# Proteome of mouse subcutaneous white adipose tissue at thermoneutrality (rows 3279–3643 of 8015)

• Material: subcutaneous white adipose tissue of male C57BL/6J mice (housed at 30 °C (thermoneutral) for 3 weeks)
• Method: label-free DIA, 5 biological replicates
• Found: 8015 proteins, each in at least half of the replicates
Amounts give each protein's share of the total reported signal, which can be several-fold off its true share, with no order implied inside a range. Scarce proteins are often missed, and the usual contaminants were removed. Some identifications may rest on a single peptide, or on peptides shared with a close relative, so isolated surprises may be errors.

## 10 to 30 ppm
• Abat 4-aminobutyrate aminotransferase, mitochondrial [P61922]
• Abca1 Phospholipid-transporting ATPase ABCA1 [P41233]
• Abca6/Abca9 ATP-binding cassette sub-family A member 6 [Q8K441]
• Abl1 Tyrosine-protein kinase ABL1 [P00520]
• Acss1 Acetyl-coenzyme A synthetase 2-like, mitochondrial [Q99NB1]
• Actn2 Alpha-actinin-2 [Q9JI91]
• Adcy5 Adenylate cyclase type 5 [P84309]
• Adgre5 Adhesion G protein-coupled receptor E5 [Q9Z0M6]
• Aga N(4)-(beta-N-acetylglucosaminyl)-L-asparaginase [Q64191]
• Akna Microtubule organization protein AKNA [Q80VW7]
• Aldh16a1 Aldehyde dehydrogenase family 16 member A1 [Q571I9]
• Ank2/Afg3l2 Ankyrin-2 [Q8C8R3]
• Ano6 Anoctamin-6 [Q6P9J9]
• Antxr2 Anthrax toxin receptor 2 [Q6DFX2]
• Arf2 ADP-ribosylation factor 2 [Q8BSL7]
• Arfgap1 ADP-ribosylation factor GTPase-activating protein 1 [Q9EPJ9]
• Arhgap22 Rho GTPase-activating protein 22 [Q8BL80]
• Arhgef2 Rho guanine nucleotide exchange factor 2 [Q60875]
• Atad1 Outer mitochondrial transmembrane helix translocase [Q9D5T0]
• Atg4b Cysteine protease ATG4B [Q8BGE6]
• Atp5mj ATP synthase F(0) complex subunit j, mitochondrial [P56379]
• Bcas2 Pre-mRNA-splicing factor SPF27 [Q9D287]
• Bcas3 BCAS3 microtubule associated cell migration factor [Q8CCN5]
• Bckdk Branched-chain alpha-ketoacid dehydrogenase kinase [O55028]
• Bcs1l Mitochondrial chaperone BCS1 [Q9CZP5]
• Bnip1 Vesicle transport protein SEC20 [Q6QD59]
• Bnip3 BCL2/adenovirus E1B 19 kDa protein-interacting protein 3 [O55003]
• Brox BRO1 domain-containing protein BROX [Q8K2Q7]
• C1ra Complement C1r-A subcomponent [Q8CG16]
• Camk2b/Camk2d/Camk2g Calcium/calmodulin-dependent protein kinase type II subunit beta [P28652]
• Cap2 Adenylyl cyclase-associated protein 2 [Q9CYT6]
• Casp9 Caspase-9 [Q8C3Q9]
• Cc2d1b Coiled-coil and C2 domain-containing protein 1B [Q8BRN9]
• Ccar1 Cell division cycle and apoptosis regulator protein 1 [Q8CH18]
• Ccdc6 Coiled-coil domain-containing protein 6 [D3YZP9]
• Ccdc93 Coiled-coil domain-containing protein 93 [Q7TQK5]
• Ccz1 Vacuolar fusion protein CCZ1 homolog [Q8C1Y8]
• Cd22 B-cell receptor CD22 [P35329]
• Cd302 CD302 antigen [Q9DCG2]
• Cd37 Leukocyte antigen CD37 [Q61470]
• Cd3e T-cell surface glycoprotein CD3 epsilon chain [P22646]
• Cd5 T-cell surface glycoprotein CD5 [P13379]
• Cd59a CD59A glycoprotein [O55186]
• Cd8b T-cell surface glycoprotein CD8 beta chain [P10300]
• Cdc123 Translation initiation factor eIF2 assembly protein [Q8CII2]
• Cdc42bpb Serine/threonine-protein kinase MRCK beta [Q7TT50]
• Cdc42ep1 Cdc42 effector protein 1 [Q91W92]
• Cdc5l Cell division cycle 5-like protein [Q6A068]
• Celf1/Celf2 CUGBP Elav-like family member 1 [P28659]
• Ces2c Acylcarnitine hydrolase [Q91WG0]
• Cherp Calcium homeostasis endoplasmic reticulum protein [Q8CGZ0]
• Chordc1 Cysteine and histidine-rich domain-containing protein 1 [Q9D1P4]
• Ckap5 Cytoskeleton-associated protein 5 [A2AGT5]
• Cnot1 CCR4-NOT transcription complex subunit 1 [Q6ZQ08]
• Col2a1 Collagen alpha-1(II) chain [P28481]
• Commd5 COMM domain-containing protein 5 [Q8R395]
• Commd8 COMM domain-containing protein 8 [Q9CZG3]
• Cpsf7 Cleavage and polyadenylation specificity factor subunit 7 [Q8BTV2]
• Crot Peroxisomal carnitine O-octanoyltransferase [Q9DC50]
• Cth Cystathionine gamma-lyase [Q8VCN5]
• Cyp27a1 Sterol 26-hydroxylase, mitochondrial [Q9DBG1]
• D8Ertd738e Leydig cell tumor 10 kDa protein homolog [Q8R1F0]
• Daglb Diacylglycerol lipase-beta [Q91WC9]
• Dctn4 Dynactin subunit 4 [Q8CBY8]
• Ddx42 ATP-dependent RNA helicase DDX42 [Q810A7]
• Ddx46 Probable ATP-dependent RNA helicase DDX46 [Q569Z5]
• Decr2 Peroxisomal 2,4-dienoyl-CoA reductase [(3E)-enoyl-CoA-producing] [Q9WV68]
• Dennd4c DENN domain-containing protein 4C [A6H8H2]
• Dlg4/Dlg1 Disks large homolog 4 [Q62108]
• Dlgap4 Disks large-associated protein 4 [B1AZP2]
• Dmpk Myotonin-protein kinase [P54265]
• Dnah5 Dynein axonemal heavy chain 5 [Q8VHE6]
• Dnajb2 DnaJ homolog subfamily B member 2 [Q9QYI5]
• Dnajc1 DnaJ homolog subfamily C member 1 [Q61712]
• Dnajc5 DnaJ homolog subfamily C member 5 [P60904]
• Dock1 Dedicator of cytokinesis protein 1 [Q8BUR4]
• Dock10 Dedicator of cytokinesis protein 10 [Q8BZN6]
• Dok2 Docking protein 2 [O70469]
• Dolk Dolichol kinase [Q8R2Y3]
• Dpy30 Protein dpy-30 homolog [Q99LT0]
• Dtx3l E3 ubiquitin-protein ligase DTX3L [Q3UIR3]
• Dynlt3 Dynein light chain Tctex-type 3 [P56387]
• Ecsit Evolutionarily conserved signaling intermediate in Toll pathway, mitochondrial [Q9QZH6]
• Eefsec Selenocysteine-specific elongation factor [Q9JHW4]
• Efr3a Protein EFR3 homolog A [Q8BG67]
• Ei24 Etoposide-induced protein 2.4 [Q61070]
• Eif2b2 Translation initiation factor eIF2B subunit beta [Q99LD9]
• Eif2b4 Translation initiation factor eIF2B subunit delta [Q61749]
• Eif2b5 Translation initiation factor eIF2B subunit epsilon [Q8CHW4]
• Eif4g3 Eukaryotic translation initiation factor 4 gamma 3 [Q80XI3]
• Eipr1 EARP and GARP complex-interacting protein 1 [Q8K0G5]
• Elmo1 Engulfment and cell motility protein 1 [Q8BPU7]
• Elp3 Elongator complex protein 3 [Q9CZX0]
• Emc7 Endoplasmic reticulum membrane protein complex subunit 7 [Q9EP72]
• Entpd5 Ectonucleoside triphosphate diphosphohydrolase 5 [Q9WUZ9]
• Epn2 Epsin-2 [Q8CHU3]
• Eps8 Epidermal growth factor receptor kinase substrate 8 [Q08509]
• Evl Ena/VASP-like protein [P70429]
• Exoc7 Exocyst complex component 7 [O35250]
• Exoc8 Exocyst complex component 8 [Q6PGF7]
• Exosc8 Exosome complex component RRP43 [Q9D753]
• Fadd FAS-associated death domain protein [Q61160]
• Fam107b Protein FAM107B [Q3TGF2]
• Fam114a1 Protein Noxp20 [Q9D281]
• Fam136a Protein FAM136A [Q9CR98]
• Fam177a1 Protein FAM177A1 [Q8BR63]
• Fam210a Protein FAM210A [Q8BGY7]
• Fam234a Protein FAM234A [Q8C0Z1]
• Far1 Fatty acyl-CoA reductase 1 [Q922J9]
• Fbxo40 F-box only protein 40 [P62932]
• Filip1 Filamin-A-interacting protein 1 [Q9CS72]
• Fip1l1 Pre-mRNA 3'-end-processing factor FIP1 [Q9D824]
• Fkbp7 Peptidyl-prolyl cis-trans isomerase FKBP7 [O54998]
• Fuom Fucose mutarotase [Q8R2K1]
• Gfm2 Ribosome-releasing factor 2, mitochondrial [Q8R2Q4]
• Gga2 ADP-ribosylation factor-binding protein GGA2 [Q6P5E6]
• Ggct Gamma-glutamylcyclotransferase [Q9D7X8]
• Glyr1 Cytokine-like nuclear factor N-PAC [Q922P9]
• Gmppa Mannose-1-phosphate guanylyltransferase regulatory subunit alpha [Q922H4]
• Gnao1 Guanine nucleotide-binding protein G(o) subunit alpha [P18872]
• Gnpda2 Glucosamine-6-phosphate deaminase 2 [Q9CRC9]
• Golm2 Protein GOLM2 [Q6P2L7]
• Golt1b Vesicle transport protein GOT1B [Q9CR60]
• Gosr2 Golgi SNAP receptor complex member 2 [O35166]
• Gpkow G-patch domain and KOW motifs-containing protein [Q56A08]
• Grk2 Beta-adrenergic receptor kinase 1 [Q99MK8]
• Grk3/Grk2 G protein-coupled receptor kinase 3 [Q3UYH7]
• Gtf2a2 Transcription initiation factor IIA subunit 2 [Q80ZM7]
• Gtf2i General transcription factor II-I [Q9ESZ8]
• Gucy1a1 Guanylate cyclase soluble subunit alpha-1 [Q9ERL9]
• Gulp1 PTB domain-containing engulfment adapter protein 1 [Q8K2A1]
• H2-DMb1 Class II histocompatibility antigen, M beta 1 chain [P35737]
• H2bc21 Histone H2B type 2-E [Q64524]
• Haao 3-hydroxyanthranilate 3,4-dioxygenase [Q78JT3]
• Hddc2 5'-deoxynucleotidase HDDC2 [Q3SXD3]
• Hmgn5 High mobility group nucleosome-binding domain-containing protein 5 [Q9JL35]
• Hsdl1 Inactive hydroxysteroid dehydrogenase-like protein 1 [Q8BTX9]
• Hycc1 Hyccin [Q6P9N1]
• Hykk Hydroxylysine kinase [Q5U5V2]
• Ifit3 Interferon-induced protein with tetratricopeptide repeats 3 [Q64345]
• Ifitm3 Interferon-induced transmembrane protein 3 [Q9CQW9]
• Ift172 Intraflagellar transport protein 172 homolog [Q6VH22]
• Ikbip Inhibitor of nuclear factor kappa-B kinase-interacting protein [Q9DBZ1]
• Ikbkg NF-kappa-B essential modulator [O88522]
• Il6st Interleukin-6 receptor subunit beta [Q00560]
• Ilkap Integrin-linked kinase-associated serine/threonine phosphatase 2C [Q8R0F6]
• Inf2 Inverted formin-2 [Q0GNC1]
• Inpp5a Inositol polyphosphate-5-phosphatase A [Q7TNC9]
• Iqsec1 IQ motif and SEC7 domain-containing protein 1 [Q8R0S2]
• Ireb2 Iron-responsive element-binding protein 2 [Q811J3]
• Irgm1 Immunity-related GTPase family M protein 1 [Q60766]
• Itgb5 Integrin beta-5 [O70309]
• Jagn1 Protein jagunal homolog 1 [Q5XKN4]
• Jph2 Junctophilin-2 [Q9ET78]
• Kif2a Kinesin-like protein KIF2A [P28740]
• Kirrel1 Kin of IRRE-like protein 1 [Q80W68]
• Klc2/Klc4 Kinesin light chain 2 [O88448]
• Ktn1 Kinectin [Q61595]
• Lamtor2 Ragulator complex protein LAMTOR2 [Q9JHS3]
• Lclat1 Lysocardiolipin acyltransferase 1 [Q3UN02]
• Lipg Endothelial lipase [Q9WVG5]
• Lmcd1 LIM and cysteine-rich domains protein 1 [Q8VEE1]
• Lpxn Leupaxin [Q99N69]
• Lrrc17 Leucine-rich repeat-containing protein 17 [Q9CXD9]
• Lrrc20 Leucine-rich repeat-containing protein 20 [Q8CI70]
• Lrrc25 Leucine-rich repeat-containing protein 25 [Q8K1T1]
• Ly6d Lymphocyte antigen 6D [P35459]
• Lypd5 Ly6/PLAUR domain-containing protein 5 [Q9D7Z7]
• Mag Myelin-associated glycoprotein [P20917]
• Manba Beta-mannosidase [Q8K2I4]
• Map2k3/Map2k6 Dual specificity mitogen-activated protein kinase kinase 3 [O09110]
• Map2k4 Dual specificity mitogen-activated protein kinase kinase 4 [P47809]
• Map3k10 Mitogen-activated protein kinase kinase kinase 10 [Q66L42]
• Map4k4/Mink1 Mitogen-activated protein kinase kinase kinase kinase 4 [P97820]
• Mapkapk5 MAP kinase-activated protein kinase 5 [O54992]
• Marchf5 E3 ubiquitin-protein ligase MARCHF5 [Q3KNM2]
• Me3 NADP-dependent malic enzyme, mitochondrial [Q8BMF3]
• Mfge8 Lactadherin [P21956]
• Mlycd Malonyl-CoA decarboxylase, mitochondrial [Q99J39]
• Mms19 MMS19 nucleotide excision repair protein homolog [Q9D071]
• Mrpl11 Large ribosomal subunit protein uL11m [Q9CQF0]
• Mrpl24 Large ribosomal subunit protein uL24m [Q9CQ06]
• Mrpl40 Large ribosomal subunit protein mL40 [Q9Z2Q5]
• Mrpl45 Large ribosomal subunit protein mL45 [Q9D0Q7]
• Mrpl46 Large ribosomal subunit protein mL46 [Q9EQI8]
• Mrps28 Small ribosomal subunit protein bS1m [Q9CY16]
• Mrtfb Myocardin-related transcription factor B [P59759]
• Msi2 RNA-binding protein Musashi homolog 2 [Q920Q6]
• Mt-Cyb Cytochrome b [P00158]
• Mtch1 Mitochondrial carrier homolog 1 [Q791T5]
• Mtor Serine/threonine-protein kinase mTOR [Q9JLN9]
• Mtpap Poly(A) RNA polymerase, mitochondrial [Q9D0D3]
• Mustn1 Musculoskeletal embryonic nuclear protein 1 [Q99JI1]
• Myo6 Unconventional myosin-VI [Q64331]
• Ncam1 Neural cell adhesion molecule 1 [P13595]
• Ncf2 Neutrophil cytosol factor 2 [O70145]
• Ndufaf3 NADH dehydrogenase [ubiquinone] 1 alpha subcomplex assembly factor 3 [Q9JKL4]
• Ndufv3 NADH dehydrogenase [ubiquinone] flavoprotein 3, mitochondrial [Q8BK30]
• Nfix Nuclear factor 1 X-type [P70257]
• Nfyc Nuclear transcription factor Y subunit gamma [P70353]
• Nhp2 H/ACA ribonucleoprotein complex subunit 2 [Q9CRB2]
• Nr3c1 Glucocorticoid receptor [P06537]
• Nrap Nebulin-related-anchoring protein [Q80XB4]
• Nrip2 Nuclear receptor-interacting protein 2 [Q9JHR9]
• Nt5c3b 7-methylguanosine phosphate-specific 5'-nucleotidase [Q3UFY7]
• Nudcd3 NudC domain-containing protein 3 [Q8R1N4]
• Nudt13 NAD(P)H pyrophosphatase NUDT13, mitochondrial [Q8JZU0]
• Nudt19 Acyl-coenzyme A diphosphatase NUDT19 [P11930]
• Nup155 Nuclear pore complex protein Nup155 [Q99P88]
• Osbpl1a Oxysterol-binding protein-related protein 1 [Q91XL9]
• Osbpl9 Oxysterol-binding protein-related protein 9 [A2A8Z1]
• Otc Ornithine transcarbamylase, mitochondrial [P11725]
• Oxr1 Oxidation resistance protein 1 [Q4KMM3]
• P01636 Ig kappa chain V-V region MOPC 149
• P3h1 Prolyl 3-hydroxylase 1 [Q3V1T4]
• Papln Papilin [Q9EPX2]
• Pde2a cGMP-dependent 3',5'-cyclic phosphodiesterase [Q922S4]
• Peak1 Inactive tyrosine-protein kinase PEAK1 [Q69Z38]
• Pelp1 Proline-, glutamic acid- and leucine-rich protein 1 [Q9DBD5]
• Pf4 Platelet factor 4 [Q9Z126]
• Pfn3 Profilin-3 [Q9DAD6]
• Pggt1b Geranylgeranyl transferase type-1 subunit beta [Q8BUY9]
• Phyhd1 Phytanoyl-CoA dioxygenase domain-containing protein 1 [Q9DB26]
• Pigt GPI-anchor transamidase component PIGT [Q8BXQ2]
• Pik3c3 Phosphatidylinositol 3-kinase catalytic subunit type 3 [Q6PF93]
• Plek Pleckstrin [Q9JHK5]
• Plp1 Myelin proteolipid protein [P60202]
• Plxdc2 Plexin domain-containing protein 2 [Q9DC11]
• Pnkp Bifunctional polynucleotide phosphatase/kinase [Q9JLV6]
• Pnpt1 Polyribonucleotide nucleotidyltransferase 1, mitochondrial [Q8K1R3]
• Pofut1 GDP-fucose protein O-fucosyltransferase 1 [Q91ZW2]
• Poglut1 Protein O-glucosyltransferase 1 [Q8BYB9]
• Polr2b DNA-directed RNA polymerase II subunit RPB2 [Q8CFI7]
• Ppif Peptidyl-prolyl cis-trans isomerase F, mitochondrial [Q99KR7]
• Ppp1r12b Protein phosphatase 1 regulatory subunit 12B [Q8BG95]
• Ppp1r13l RelA-associated inhibitor [Q5I1X5]
• Ppp1r14b Protein phosphatase 1 regulatory subunit 14B [Q62084]
• Ppp1r1a Protein phosphatase 1 regulatory subunit 1A [Q9ERT9]
• Ppp1r9b Neurabin-2 [Q6R891]
• Prkra Interferon-inducible double-stranded RNA-dependent protein kinase activator A [Q9WTX2]
• Prpf4 U4/U6 small nuclear ribonucleoprotein Prp4 [Q9DAW6]
• Prpsap1 Phosphoribosyl pyrophosphate synthase-associated protein 1 [Q9D0M1]
• Prrc2c Protein PRRC2C [Q3TLH4]
• Psmg1 Proteasome assembly chaperone 1 [Q9JK23]
• Ptcd3 Small ribosomal subunit protein mS39 [Q14C51]
• Ptprg Receptor-type tyrosine-protein phosphatase gamma [Q05909]
• Ptrhd1 Putative peptidyl-tRNA hydrolase PTRHD1 [D3Z4S3]
• Pyhin1 Pyrin and HIN domain-containing protein 1 [Q8BV49]
• Rab11fip5 Rab11 family-interacting protein 5 [Q8R361]
• Rab24 Ras-related protein Rab-24 [P35290]
• Rab9b/Rab9a Ras-related protein Rab-9B [Q8BHH2]
• Rabep2 Rab GTPase-binding effector protein 2 [Q91WG2]
• Rabggta Geranylgeranyl transferase type-2 subunit alpha [Q9JHK4]
• Rap2c Ras-related protein Rap-2c [Q8BU31]
• Rbm12 RNA-binding protein 12 [Q8R4X3]
• Rbm15 RNA-binding protein 15 [Q0VBL3]
• Rbm17 Splicing factor 45 [Q8JZX4]
• Rcsd1 CapZ-interacting protein [Q3UZA1]
• Retreg3 Reticulophagy regulator 3 [Q9CQV4]
• Ripk1 Receptor-interacting serine/threonine-protein kinase 1 [Q60855]
• Rnase10 Inactive ribonuclease-like protein 10 [Q9D5A9]
• Rnaset2a/Rnaset2b Ribonuclease T2-A [C0HKG5]
• Rnf185 E3 ubiquitin-protein ligase RNF185 [Q91YT2]
• RtcA RNA 3'-terminal phosphate cyclase [Q9D7H3]
• Rtn4ip1 NAD(P)H oxidoreductase RTN4IP1, mitochondrial [Q924D0]
• Ryr1 Ryanodine receptor 1 [E9PZQ0]
• S100b Protein S100-B [P50114]
• Sash3 SAM and SH3 domain-containing protein 3 [Q8K352]
• Scamp1 Secretory carrier-associated membrane protein 1 [Q8K021]
• Sco1 Protein SCO1 homolog, mitochondrial [Q5SUC9]
• Scrn3 Secernin-3 [Q3TMH2]
• Selenoh Selenoprotein H [Q3UQA7]
• Selenoo Protein adenylyltransferase SelO, mitochondrial [Q9DBC0]
• Septin10 Septin-10 [Q8C650]
• Setd7 Histone-lysine N-methyltransferase SETD7 [Q8VHL1]
• Sh3pxd2b SH3 and PX domain-containing protein 2B [A2AAY5]
• Shmt1 Serine hydroxymethyltransferase, cytosolic [P50431]
• Shpk Sedoheptulokinase [Q9D5J6]
• Slc16a10 Monocarboxylate transporter 10 [Q3U9N9]
• Slc28a2 Sodium/nucleoside cotransporter 2 [O88627]
• Slc4a2 Anion exchange protein 2 [P13808]
• Slmap Sarcolemmal membrane-associated protein [Q3URD3]
• Smad4 Mothers against decapentaplegic homolog 4 [P97471]
• Smarca2 SWI/SNF-related matrix-associated actin-dependent regulator of chromatin subfamily A member 2 [Q6DIC0]
• Smarcc2 SWI/SNF complex subunit SMARCC2 [Q6PDG5]
• Smarcd2 SWI/SNF-related matrix-associated actin-dependent regulator of chromatin subfamily D member 2 [Q99JR8]
• Smu1 WD40 repeat-containing protein SMU1 [Q3UKJ7]
• Snrpf Small nuclear ribonucleoprotein F [P62307]
• Snx4 Sorting nexin-4 [Q91YJ2]
• Son Protein SON [Q9QX47]
• Spon1 Spondin-1 [Q8VCC9]
• Sqstm1 Sequestosome-1 [Q64337]
• Stac3 SH3 and cysteine-rich domain-containing protein 3 [Q8BZ71]
• Stk39 STE20/SPS1-related proline-alanine-rich protein kinase [Q9Z1W9]
• Strip1 Striatin-interacting protein 1 [Q8C079]
• Strn3 Striatin-3 [Q9ERG2]
• Stx2 Syntaxin-2 [Q00262]
• Stxbp2 Syntaxin-binding protein 2 [Q64324]
• Sumf2 Inactive C-alpha-formylglycine-generating enzyme 2 [Q8BPG6]
• Supt6h Transcription elongation factor SPT6 [Q62383]
• Svs3a Seminal vesicle secretory protein 3A [F2Z472]
• Tacc2 Transforming acidic coiled-coil-containing protein 2 [Q9JJG0]
• Taok2 Serine/threonine-protein kinase TAO2 [Q6ZQ29]
• Tbc1d17 TBC1 domain family member 17 [Q8BYH7]
• Tbc1d4 TBC1 domain family member 4 [Q8BYJ6]
• Tbl1xr1/Tbl1x F-box-like/WD repeat-containing protein TBL1XR1 [Q8BHJ5]
• Tbrg4 FAST kinase domain-containing protein 4 [Q91YM4]
• Tfrc Transferrin receptor protein 1 [Q62351]
• Tgfb1i1 Transforming growth factor beta-1-induced transcript 1 protein [Q62219]
• Thoc2 THO complex subunit 2 [B1AZI6]
• Tia1/Tial1 Cytotoxic granule associated RNA binding protein TIA1 [P52912]
• Timm23 Mitochondrial import inner membrane translocase subunit Tim23 [Q9WTQ8]
• Tmem135 Transmembrane protein 135 [Q9CYV5]
• Tmem165 Putative divalent cation/proton antiporter TMEM165 [P52875]
• Tmem245 Transmembrane protein 245 [B1AZA5]
• Tmod2 Tropomodulin-2 [Q9JKK7]
• Tmod4 Tropomodulin-4 [Q9JLH8]
• Tmx4 Thioredoxin-related transmembrane protein 4 [Q8C0L0]
• Tnc Tenascin [Q80YX1]
• Tnfaip8 Tumor necrosis factor alpha-induced protein 8 [Q921Z5]
• Top2a/Top2b DNA topoisomerase 2-alpha [Q01320]
• Tpk1 Thiamine pyrophosphokinase 1 [Q9R0M5]
• Tra2a Transformer-2 protein homolog alpha [Q6PFR5]
• Trafd1 TRAF-type zinc finger domain-containing protein 1 [Q3UDK1]
• Trappc11 Trafficking protein particle complex subunit 11 [B2RXC1]
• Trim25 E3 ubiquitin/ISG15 ligase TRIM25 [Q61510]
• Trim47 E3 ubiquitin-protein ligase TRIM47 [Q8C0E3]
• Triobp TRIO and F-actin-binding protein [Q99KW3]
• Trrap Transformation/transcription domain-associated protein [Q80YV3]
• Tubg1 Tubulin gamma-1 chain [P83887]
• Txndc9 Thioredoxin domain-containing protein 9 [Q9CQ79]
• Ubac2 Ubiquitin-associated domain-containing protein 2 [Q8R1K1]
• Ube2h Ubiquitin-conjugating enzyme E2 H [P62257]
• Ube2j1 Ubiquitin-conjugating enzyme E2 J1 [Q9JJZ4]
• Ubfd1 Ubiquitin domain-containing protein UBFD1 [Q78JW9]
• Ubl3 Ubiquitin-like protein 3 [Q9Z2M6]
• Ublcp1 Ubiquitin-like domain-containing CTD phosphatase 1 [Q8BGR9]
• Ubqln4 Ubiquilin-4 [Q99NB8]
• Umps Uridine 5'-monophosphate synthase [P13439]
• Unc119b/Unc119 Protein unc-119 homolog B [Q8C4B4]
• Unc93b1 Protein unc-93 homolog B1 [Q8VCW4]
• Usp24 Ubiquitin carboxyl-terminal hydrolase 24 [B1AY13]
• Usp39 Ubiquitin carboxyl-terminal hydrolase 39 [Q3TIX9]
• Usp4/Usp15/Usp11 Ubiquitin carboxyl-terminal hydrolase 4 [P35123]
• Vcam1 Vascular cell adhesion protein 1 [P29533]
• Vmp1 Vacuole membrane protein 1 [Q99KU0]
• Vps11 Vacuolar protein sorting-associated protein 11 homolog [Q91W86]
• Vps35l VPS35 endosomal protein-sorting factor-like [Q8BWQ6]
• Vps37a Vacuolar protein sorting-associated protein 37A [Q8CHS8]
• Vps52 Vacuolar protein sorting-associated protein 52 homolog [Q8C754]
• Washc3 WASH complex subunit 3 [Q9CR27]
• Wdr37 WD repeat-containing protein 37 [Q8CBE3]
• Wdr44 WD repeat-containing protein 44 [Q6NVE8]
• Wdr77 Methylosome protein WDR77 [Q99J09]
• Wdr82 WD repeat-containing protein 82 [Q8BFQ4]
• Wdr91 WD repeat-containing protein 91 [Q7TMQ7]
• Wnt5b Protein Wnt-5b [P22726]
• Xpc DNA repair protein complementing XP-C cells homolog [P51612]
• Yes1 Tyrosine-protein kinase Yes [Q04736]
• Zbtb20 Zinc finger and BTB domain-containing protein 20 [Q8K0L9]
• Zcchc8 Zinc finger CCHC domain-containing protein 8 [Q9CYA6]
• Znf143 Zinc finger protein 143 [O70230]
• Znf326 DBIRD complex subunit ZNF326 [O88291]
• Znrf2 E3 ubiquitin-protein ligase ZNRF2 [Q71FD5]
• Zpr1 Zinc finger protein ZPR1 [Q62384]